## Xenopus tropicalis trim28 Tripartite motif-containing 28 [A0A6I8RL88]

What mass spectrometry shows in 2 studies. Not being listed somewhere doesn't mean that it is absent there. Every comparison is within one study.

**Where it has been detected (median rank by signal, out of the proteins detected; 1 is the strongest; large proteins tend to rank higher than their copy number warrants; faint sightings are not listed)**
- embryo | no. 840 of 1900 (1 study)
- toe tip | no. 1200 of 2300 (1 study)
- back skin | no. 1400 of 2100 (1 study)